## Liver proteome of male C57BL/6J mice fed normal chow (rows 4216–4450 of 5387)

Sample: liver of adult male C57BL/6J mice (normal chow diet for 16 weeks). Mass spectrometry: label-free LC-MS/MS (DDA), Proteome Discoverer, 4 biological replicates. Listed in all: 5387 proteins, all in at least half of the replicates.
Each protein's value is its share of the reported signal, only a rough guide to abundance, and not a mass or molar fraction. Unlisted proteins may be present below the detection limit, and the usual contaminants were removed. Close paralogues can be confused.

| gene | name | abundance (ppm) | found in |
| --- | --- | --- | --- |
| Snx15 | Sorting nexin-15 | 1.9 | 4/4 |
| Sbno1 | Sbno1 protein | 1.9 | 4/4 |
| Twf2 | Twinfilin-2 | 1.9 | 4/4 |
| Maged1 | MAGE domain-containing protein | 1.9 | 4/4 |
| Mrpl32 | Large ribosomal subunit protein bL32m | 1.9 | 4/4 |
| Dock7 | Dedicator of cytokinesis 7 | 1.9 | 4/4 |
| Atg2a | Autophagy-related protein 2 homolog A | 1.9 | 4/4 |
| Mertk | Tyrosine-protein kinase Mer | 1.9 | 4/4 |
| Fbxo30 | F-box only protein 30 | 1.9 | 4/4 |
| Plekha6 | Pleckstrin homology domain-containing family A member 6 | 1.9 | 4/4 |
| Sik3 | Serine/threonine-protein kinase SIK3 | 1.9 | 4/4 |
| Lipe | Hormone-sensitive lipase | 1.9 | 4/4 |
| Bloc1s5 | Biogenesis of lysosome-related organelles complex 1 subunit 5 | 1.9 | 4/4 |
| Mtmr3 | Phosphatidylinositol-3,5-bisphosphate 3-phosphatase MTMR3 | 1.9 | 4/4 |
| Dtnbp1 | Dysbindin | 1.9 | 4/4 |
| Aif1 | Allograft inflammatory factor 1 | 1.8 | 3/4 |
| Rptor | Regulatory associated protein of MTOR, complex 1 | 1.8 | 4/4 |
| Cnpy4 | Protein canopy homolog 4 | 1.8 | 4/4 |
| Camp | Cathelicidin antimicrobial peptide C-terminal domain-containing protein | 1.8 | 4/4 |
| Paqr9 | Membrane progesterone receptor epsilon | 1.8 | 4/4 |
| Zng1 | Zinc-regulated GTPase metalloprotein activator 1 | 1.8 | 4/4 |
| Prps2 | Ribose-phosphate pyrophosphokinase 2 | 1.8 | 4/4 |
| Gapdhrt | Glyceraldehyde-3-phosphate dehydrogenase | 1.8 | 4/4 |
| Plxnb1 | Plexin B1 | 1.8 | 4/4 |
| Jmjd8 | JmjC domain-containing protein 8 | 1.8 | 4/4 |
| Rsl1d1 | Ribosomal L1 domain-containing protein 1 | 1.8 | 4/4 |
| Naa20 | N(alpha)-acetyltransferase 20, NatB catalytic subunit | 1.8 | 4/4 |
| Cnot7 | poly(A)-specific ribonuclease | 1.8 | 4/4 |
| Nelfa | HDAg domain-containing protein | 1.8 | 3/4 |
| Tefm | Transcription elongation factor, mitochondrial | 1.8 | 4/4 |
| Gltp | Glycolipid transfer protein domain-containing protein | 1.8 | 4/4 |
| Sf3b4 | Splicing factor 3B subunit 4 | 1.8 | 4/4 |
| Wbp2 | GRAM domain-containing protein | 1.8 | 4/4 |
| Q3UE11 | procollagen-lysine 5-dioxygenase | 1.8 | 4/4 |
| Lamtor4 | Ragulator complex protein LAMTOR4 | 1.8 | 4/4 |
| Uqcrh | Cytochrome b-c1 complex subunit 6, mitochondrial | 1.8 | 4/4 |
| Rrp12 | RRP12-like protein | 1.8 | 4/4 |
| Arid1a | AT rich interactive domain 1A (SWI-like) | 1.8 | 4/4 |
| Brd4 | Bromodomain containing 4 | 1.8 | 4/4 |
| Rnf135 | E3 ubiquitin-protein ligase RNF135 | 1.8 | 4/4 |
| Gimap8 | GTPase IMAP family member 8 | 1.8 | 4/4 |
| Hhex | Hematopoietically-expressed homeobox protein Hhex | 1.8 | 4/4 |
| Nup160 | Nuclear pore complex protein Nup160 | 1.8 | 4/4 |
| Fastkd2 | FAST kinase domain-containing protein 2, mitochondrial | 1.8 | 4/4 |
| Aven | Cell death regulator Aven | 1.7 | 4/4 |
| Pdzd11 | PDZ domain-containing protein 11 | 1.7 | 4/4 |
| Vcam1 | Vascular cell adhesion protein 1 | 1.7 | 4/4 |
| Fbln5 | Fibulin 5 | 1.7 | 4/4 |
| Nipbl | Nipped-B-like protein | 1.7 | 4/4 |
| Maea | E3 ubiquitin-protein transferase MAEA | 1.7 | 4/4 |
| Gls | Glutaminase kidney isoform, mitochondrial | 1.7 | 4/4 |
| Serpinb6b | NK13 | 1.7 | 4/4 |
| Zfand2b | AN1-type zinc finger protein 2B | 1.7 | 4/4 |
| Myl6b | Myosin light chain 6B | 1.7 | 4/4 |
| Ivns1abp | Influenza virus NS1A-binding protein homolog | 1.7 | 4/4 |
| Efnb1 | Ephrin-B1 | 1.7 | 4/4 |
| Mtpap | Poly(A) RNA polymerase, mitochondrial | 1.7 | 3/4 |
| Ttc7a | Tetratricopeptide repeat protein 7A | 1.7 | 4/4 |
| Arhgap45 | Rho GTPase activating protein 45 | 1.7 | 4/4 |
| Mapt | Microtubule-associated protein | 1.7 | 4/4 |
| Frg1 | FSHD Region Gene 1 protein | 1.7 | 4/4 |
| Tram2 | Translocating chain-associated membrane protein 2 | 1.7 | 4/4 |
| Fgfr1op2 | FGFR1 oncogene partner 2 homolog | 1.7 | 4/4 |
| Commd7 | COMM domain-containing protein | 1.7 | 4/4 |
| Cd68 | CD68 antigen | 1.7 | 4/4 |
| Pgm2l1 | Glucose 1,6-bisphosphate synthase | 1.7 | 4/4 |
| Sult5a1 | Sulfotransferase | 1.7 | 4/4 |
| Mtfr1 | Mitochondrial fission regulator | 1.7 | 4/4 |
| Synj1 | phosphoinositide 5-phosphatase | 1.7 | 4/4 |
| Cnot8 | CCR4-NOT transcription complex subunit 8 | 1.7 | 4/4 |
| Gm43638 | Predicted gene 43638 | 1.7 | 4/4 |
| Klhdc4 | Kelch domain containing 4 | 1.7 | 4/4 |
| Dgkz | Diacylglycerol kinase | 1.7 | 4/4 |
| Rtn3 | Reticulon-3 | 1.7 | 4/4 |
| Gpc4 | Glypican-4 | 1.7 | 4/4 |
| Mlst8 | Target of rapamycin complex subunit LST8 | 1.7 | 4/4 |
| Dhx38 | RNA helicase | 1.7 | 4/4 |
| Usp39 | Ubiquitin carboxyl-terminal hydrolase 39 | 1.7 | 4/4 |
| Cst3 | Cystatin-C | 1.7 | 4/4 |
| Tm6sf2 | Transmembrane 6 superfamily member 2 | 1.6 | 4/4 |
| Cdk2 | Cyclin-dependent kinase 2 | 1.6 | 4/4 |
| Aldh1l2 | Mitochondrial 10-formyltetrahydrofolate dehydrogenase | 1.6 | 4/4 |
| Kdelr1 | ER lumen protein-retaining receptor 1 | 1.6 | 4/4 |
| BC004004 | cDNA sequence BC004004 | 1.6 | 3/4 |
| Mrps12 | Mitochondrial ribosomal protein S12 | 1.6 | 4/4 |
| Appl2 | DCC-interacting protein 13-beta | 1.6 | 4/4 |
| Osbpl11 | Oxysterol-binding protein | 1.6 | 4/4 |
| Cyp2a4 | Cytochrome P450 2A4 | 1.6 | 4/4 |
| Ebag9 | Receptor-binding cancer antigen expressed on SiSo cells | 1.6 | 4/4 |
| Lrsam1 | E3 ubiquitin-protein ligase LRSAM1 | 1.6 | 4/4 |
| Magi3 | Membrane associated guanylate kinase, WW and PDZ domain containing 3 | 1.6 | 4/4 |
| Vps33b | Vacuolar protein sorting-associated protein 33B | 1.6 | 4/4 |
| Pfdn5 | Prefoldin subunit 5 | 1.6 | 4/4 |
| Clic5 | Chloride intracellular channel protein | 1.6 | 4/4 |
| Dhx16 | RNA helicase | 1.6 | 4/4 |
| Stx16 | Syntaxin-16 | 1.6 | 4/4 |
| Alg9 | Alpha-1,2-mannosyltransferase ALG9 | 1.6 | 4/4 |
| Tbl1x | F-box-like/WD repeat-containing protein TBL1X | 1.6 | 3/4 |
| Bag4 | BCL2-associated athanogene 4 | 1.6 | 4/4 |
| Bmp2k | BMP-2-inducible protein kinase | 1.6 | 4/4 |
| Rbm7 | RNA-binding protein 7 | 1.6 | 4/4 |
| Ttc27 | Tetratricopeptide repeat protein 27 | 1.6 | 4/4 |
| Gigyf1 | GRB10-interacting GYF protein 1 | 1.6 | 4/4 |
| Rell1 | RELT-like protein 1 | 1.6 | 4/4 |
| Prmt3 | Protein arginine N-methyltransferase 3 | 1.6 | 4/4 |
| Galnt1 | Polypeptide N-acetylgalactosaminyltransferase 1 | 1.6 | 4/4 |
| Exoc6 | Exocyst complex component | 1.6 | 4/4 |
| Agap3 | ArfGAP with GTPase domain, ankyrin repeat and PH domain 3 | 1.6 | 4/4 |
| Meak7 | MTOR-associated protein MEAK7 | 1.6 | 4/4 |
| Apol9a | Apol9a protein | 1.6 | 4/4 |
| Rbm14 | RNA-binding protein 14 | 1.6 | 4/4 |
| Ccdc91 | Coiled-coil domain containing 91 | 1.6 | 3/4 |
| Ift25 | Intraflagellar transport protein 25 homolog | 1.6 | 4/4 |
| Sdf2 | Stromal cell derived factor 2 | 1.6 | 4/4 |
| Lrat | Lecithin-retinol acyltransferase (Phosphatidylcholine-retinol-O-acyltransferase) | 1.6 | 4/4 |
| Ddx47 | Probable ATP-dependent RNA helicase DDX47 | 1.6 | 4/4 |
| Taf15 | TAF15 RNA polymerase II, TATA box binding protein (TBP)-associated factor | 1.6 | 3/4 |
| Ttc32 | Tetratricopeptide repeat protein 32 | 1.6 | 4/4 |
| Vps50 | Syndetin | 1.6 | 4/4 |
| Dkc1 | Uncharacterized protein | 1.6 | 4/4 |
| Strn4 | Striatin-4 | 1.6 | 4/4 |
| Cc2d1b | Coiled-coil and C2 domain-containing protein 1B | 1.6 | 4/4 |
| Hnrnph3 | Heterogeneous nuclear ribonucleoprotein H3 | 1.6 | 3/4 |
| Ndrg3 | Protein NDRG3 | 1.6 | 4/4 |
| Tnfaip2 | Tumor necrosis factor, alpha-induced protein 2 | 1.6 | 4/4 |
| Nat10 | RNA cytidine acetyltransferase | 1.6 | 4/4 |
| Polr1c | DNA-directed RNA polymerases I and III subunit RPAC1 | 1.6 | 4/4 |
| Gtf2e2 | General transcription factor IIE subunit 2 | 1.6 | 4/4 |
| Dio1 | Iodothyronine deiodinase | 1.6 | 4/4 |
| Hmgb2 | High mobility group protein B2 | 1.6 | 4/4 |
| Trp53rka | non-specific serine/threonine protein kinase | 1.6 | 4/4 |
| Ppp2r1b | Protein phosphatase 2, regulatory subunit A, beta | 1.6 | 4/4 |
| Timm8b | Mitochondrial import inner membrane translocase subunit Tim8 B | 1.6 | 4/4 |
| Pts | 6-pyruvoyl tetrahydrobiopterin synthase | 1.6 | 4/4 |
| Eif4ebp2 | Eukaryotic translation initiation factor 4E-binding protein 2 | 1.5 | 3/4 |
| Mprip | Myosin phosphatase Rho interacting protein | 1.5 | 4/4 |
| Lamtor5 | Ragulator complex protein LAMTOR5 | 1.5 | 4/4 |
| Lyrm4 | LYR motif-containing protein 4 | 1.5 | 4/4 |
| Slc6a9 | Sodium- and chloride-dependent glycine transporter 1 | 1.5 | 4/4 |
| Rbm10 | RNA-binding protein 10 | 1.5 | 4/4 |
| Lpcat2 | Lysophosphatidylcholine acyltransferase 2 | 1.5 | 3/4 |
| Exosc6 | Exosome complex component MTR3 | 1.5 | 4/4 |
| Apoc4 | Apolipoprotein C-IV | 1.5 | 4/4 |
| Tm7sf3 | Transmembrane 7 superfamily member 3 | 1.5 | 3/4 |
| H2-T23 | MHC class Ib antigen Qa-1c | 1.5 | 3/4 |
| Dab2 | Disabled 2, mitogen-responsive phosphoprotein | 1.5 | 4/4 |
| Nipsnap2 | Protein NipSnap homolog 2 | 1.5 | 4/4 |
| Uqcc4 | Ubiquinol-cytochrome c reductase complex assembly factor 4 | 1.5 | 4/4 |
| Lpin1 | phosphatidate phosphatase | 1.5 | 3/4 |
| Slc10a2 | Ileal sodium/bile acid cotransporter | 1.5 | 4/4 |
| Ferry3 | FERRY endosomal RAB5 effector complex subunit 3 | 1.5 | 4/4 |
| Ccdc9 | Coiled-coil domain containing 9 | 1.5 | 3/4 |
| Exoc3 | Exocyst complex component 3 | 1.5 | 4/4 |
| A0A0M4KPD8 | B2 12-1 anti-human butyrylcholinesterase (BChE) light chain variable region | 1.5 | 4/4 |
| Gbp2b | Guanylate binding protein 1 | 1.5 | 4/4 |
| Prpf40a | Pre-mRNA processing factor 40A | 1.5 | 3/4 |
| Alg14 | UDP-N-acetylglucosamine transferase subunit ALG14 | 1.5 | 4/4 |
| Hao2 | FMN hydroxy acid dehydrogenase domain-containing protein | 1.5 | 4/4 |
| Tut1 | Speckle targeted PIP5K1A-regulated poly(A) polymerase | 1.5 | 4/4 |
| Ppil4 | Peptidyl-prolyl cis-trans isomerase-like 4 | 1.5 | 4/4 |
| Pdcl | Phosducin thioredoxin-like domain-containing protein | 1.5 | 3/4 |
| Igkv4-57 | Immunoglobulin kappa variable 4-57 | 1.5 | 4/4 |
| Ythdc2 | 3'-5' RNA helicase YTHDC2 | 1.5 | 4/4 |
| Csrp2 | Cysteine and glycine-rich protein 2 | 1.5 | 4/4 |
| Kpna2 | Importin subunit alpha | 1.5 | 4/4 |
| Mpeg1 | Macrophage-expressed gene 1 protein | 1.5 | 4/4 |
| Mcm3 | DNA replication licensing factor MCM3 | 1.5 | 4/4 |
| Nhp2 | H/ACA ribonucleoprotein complex subunit 2 | 1.5 | 4/4 |
| Pusl1 | tRNA pseudouridine synthase-like 1 | 1.5 | 3/4 |
| Xpo4 | Exportin 4 | 1.5 | 4/4 |
| Snx17 | Sorting nexin-17 | 1.5 | 4/4 |
| Ccdc134 | Coiled-coil domain-containing protein 134 | 1.5 | 4/4 |
| Akr1b8 | Aldose reductase-related protein 2 | 1.5 | 4/4 |
| Gpr180 | Integral membrane protein GPR180 | 1.5 | 4/4 |
| Ybx3 | Y-box-binding protein 3 | 1.5 | 3/4 |
| Sike1 | Suppressor of IKBKE 1 | 1.5 | 4/4 |
| Cemip2 | Cell surface hyaluronidase | 1.5 | 4/4 |
| Ocln | Occludin | 1.4 | 4/4 |
| Kifbp | KIF-binding protein | 1.4 | 4/4 |
| Rnaseh2a | Ribonuclease H2 subunit A | 1.4 | 4/4 |
| Exoc6b | Exocyst complex component 6B | 1.4 | 4/4 |
| Cpsf2 | Cleavage and polyadenylation specificity factor subunit 2 | 1.4 | 4/4 |
| Gimd1 | GTPase IMAP family member GIMD1 | 1.4 | 4/4 |
| Dipk2a | Divergent protein kinase domain 2A | 1.4 | 4/4 |
| Bclaf1 | Bcl-2-associated transcription factor 1 | 1.4 | 4/4 |
| Sdhaf2 | Succinate dehydrogenase assembly factor 2, mitochondrial | 1.4 | 3/4 |
| Cnn1 | Calponin | 1.4 | 4/4 |
| 9530068E07Rik | Keratinocyte-associated transmembrane protein 2 | 1.4 | 4/4 |
| Gm49368 | Predicted gene, 49368 | 1.4 | 4/4 |
| Ano10 | Anoctamin-10 | 1.4 | 4/4 |
| Srsf10 | RRM domain-containing protein | 1.4 | 4/4 |
| Cwc27 | Spliceosome-associated protein CWC27 homolog | 1.4 | 4/4 |
| Mthfd1l | Monofunctional C1-tetrahydrofolate synthase, mitochondrial | 1.4 | 4/4 |
| Mon1a | Vacuolar fusion protein MON1 homolog | 1.4 | 4/4 |
| X5J5N0 | IgM heavy chain VDJ region | 1.4 | 3/4 |
| Eif1ax | Eukaryotic translation initiation factor 1A, X-chromosomal | 1.4 | 3/4 |
| Ablim1 | Actin-binding LIM protein 1 | 1.4 | 4/4 |
| Ilkap | Integrin-linked kinase-associated serine/threonine phosphatase 2C | 1.4 | 4/4 |
| Snx8 | Sorting nexin-8 | 1.4 | 4/4 |
| Gnb1 | Beta1 subnuit of GTP-binding protein | 1.4 | 4/4 |
| Hyal1 | Hyaluronidase-1 | 1.4 | 4/4 |
| Stat5a | Signal transducer and activator of transcription | 1.4 | 4/4 |
| Tgfbi | Transforming growth factor, beta induced | 1.4 | 4/4 |
| Tomm5 | Mitochondrial import receptor subunit TOM5 homolog | 1.4 | 3/4 |
| Cwc25 | Pre-mRNA-splicing factor CWC25 homolog | 1.4 | 3/4 |
| Thoc7 | THO complex subunit 7 homolog | 1.4 | 4/4 |
| Macroh2a1 | Core histone macro-H2A.1 | 1.4 | 4/4 |
| Evl | Ena-vasodilator stimulated phosphoprotein | 1.4 | 3/4 |
| Apod | Apolipoprotein D | 1.4 | 4/4 |
| Irf9 | Interferon regulatory factor 9 | 1.3 | 4/4 |
| Mid1ip1 | Mid1ip1 protein | 1.3 | 4/4 |
| Wdr18 | WD repeat-containing protein 18 | 1.3 | 3/4 |
| Pikfyve | 1-phosphatidylinositol 3-phosphate 5-kinase | 1.3 | 4/4 |
| Ints3 | Integrator complex subunit 3 | 1.3 | 4/4 |
| Rbbp5 | Retinoblastoma-binding protein 5 | 1.3 | 4/4 |
| Trim32 | E3 ubiquitin-protein ligase TRIM32 | 1.3 | 4/4 |
| Cpd | Carboxypeptidase D | 1.3 | 4/4 |
| Neo1 | Neogenin | 1.3 | 4/4 |
| Rrm1 | Ribonucleoside-diphosphate reductase large subunit | 1.3 | 4/4 |
| Saal1 | Synoviocyte proliferation-associated in collagen-induced arthritis 1 | 1.3 | 4/4 |
| Frmd8 | FERM domain-containing protein 8 | 1.3 | 4/4 |
| Plekhf1 | Pleckstrin homology domain-containing family F member 1 | 1.3 | 3/4 |
| Arhgap29 | Rho GTPase-activating protein 29 | 1.3 | 4/4 |
| Srsf7 | Serine/arginine-rich splicing factor 7 | 1.3 | 4/4 |
| Nup153 | Nuclear pore complex protein Nup153 | 1.3 | 4/4 |
| Ptk2 | non-specific protein-tyrosine kinase | 1.3 | 4/4 |
| Mpo | Myeloperoxidase | 1.3 | 4/4 |
| Epb41l3 | 130kDa Protein 4.1B MEF cell isoform | 1.3 | 4/4 |
| Mnat1 | CDK-activating kinase assembly factor MAT1 | 1.3 | 3/4 |
| Clock | MKIAA0334 protein | 1.3 | 4/4 |
| Arhgap25 | Rho GTPase-activating protein 25 | 1.3 | 4/4 |
| Eml3 | Echinoderm microtubule-associated protein-like 3 | 1.3 | 4/4 |
| Rnps1 | RNA-binding protein with serine-rich domain 1 | 1.3 | 4/4 |
| Tbc1d17 | Rab-GAP TBC domain-containing protein | 1.3 | 4/4 |
| Slc25a32 | Solute carrier family 25 member 32 | 1.3 | 4/4 |